# Saccharomyces cerevisiae ALD5 – Aldehyde dehydrogenase 5, mitochondrial

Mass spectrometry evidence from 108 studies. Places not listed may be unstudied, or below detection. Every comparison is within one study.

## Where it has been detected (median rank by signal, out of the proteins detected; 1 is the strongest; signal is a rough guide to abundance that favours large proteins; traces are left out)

cultured cells [#470 of 2900 (86 studies, middle half 330 to 720)]
colonies [#1300 of 2500 (1 study)]

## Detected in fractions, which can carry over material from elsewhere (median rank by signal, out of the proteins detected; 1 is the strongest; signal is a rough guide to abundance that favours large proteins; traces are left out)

cultured cells, mitochondria [#100 of 2600 (7 studies, 16 to 170)]
cultured cells, 3,000 g pellet [#140 of 3900 (1 study)]
cultured cells, vacuoles [#110 of 2000 (2 studies, 68 to 150)]
cultured cells, 1,000 g pellet [#160 of 3900 (1 study)]
cultured cells, 6,000 g pellet [#330 of 4000 (1 study)]
cultured cells, chromatin [#660 of 4600 (1 study)]
cultured cells, vacuolar membrane [#550 of 2600 (1 study)]
cultured cells, crude membranes [#640 of 3500 (1 study)]
cultured cells, nucleus [#630 of 3400 (2 studies, 540 to 720)]
cultured cells, soluble fraction [#530 of 2200 (4 studies, 280 to 620)]
cultured cells, insoluble fraction [#640 of 3300 (1 study)]

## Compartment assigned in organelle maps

mitochondrion [yeast cells]

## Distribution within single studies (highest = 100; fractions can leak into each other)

fractions of cultured cells: whole 100, crude membranes 53, ER membranes, Rtn1 immunoisolation 11, carbonate-washed membranes 9
fractions of cultured cells: 3,000 g pellet 100, 1,000 g pellet 76, 6,000 g pellet 27, 12,000 g pellet 1, down to 24,000 g pellet 1

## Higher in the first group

whi2 deletion vs wild type, in Saccharomyces cerevisiae P1 strain colonies grown 4 days on GMA medium: 1.6× (n=3)
psr1 psr2 double deletion vs wild type, in Saccharomyces cerevisiae P1 strain colonies grown 4 days on GMA medium: 1.9× (n=3)

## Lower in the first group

12 °C vs 30 °C, in Saccharomyces cerevisiae bioethanol strain Ethanol Red grown in anaerobic glucose-limited chemostats: 5.5× (n=3)
ups1Δ vs wild type, in Saccharomyces cerevisiae cells grown in synthetic complete glucose medium: 1.8× (n=4)
oleate vs glucose as carbon source, in whole cells of Saccharomyces cerevisiae strain BY4741: 1.6× (n=4)
37 °C vs 23 °C in wild type, in mitochondria isolated from Saccharomyces cerevisiae YPH499 cells: 2.5× (n=4)

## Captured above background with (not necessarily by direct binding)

Dhh1-TAP pull-down vs total extract, in TAP-tag purifications from Saccharomyces cerevisiae cells vs total protein extract of Saccharomyces cerevisiae cells: 48× (n=3)
wild-type uS5-FTP pull-down vs FTP alone, in FTP affinity purifications from Saccharomyces cerevisiae cells: quantified only in uS5 wild type (n=4)
eIF2A-TAP pull-down vs total lysate input, in Saccharomyces cerevisiae eIF2A-TAP strain with catalytic-dead Xrn1 (D206A), grown in YPGlu medium: 3.6× (n=6)
Mic60-PA pull-down vs untagged wild-type control, in Protein A affinity purifications from Saccharomyces cerevisiae mitochondria: 3.3× (n=4)

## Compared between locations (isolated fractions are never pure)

Elo3-isolated ER membranes vs whole cell lysate, in Saccharomyces cerevisiae cells expressing Elo3 bait grown in SCD complete medium: 6.1× lower (n=3)
Rtn1-isolated ER membranes vs whole cell lysate, in Saccharomyces cerevisiae cells expressing Rtn1 bait grown in SCD complete medium: 4.6× lower (n=3)

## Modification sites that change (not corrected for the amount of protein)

S267 phosphorylation (P40047): nitrogen starvation vs exponential growth, wild type, in Saccharomyces cerevisiae wild-type cells grown in synthetic dextrose complete medium: 1.7× lower (n=6)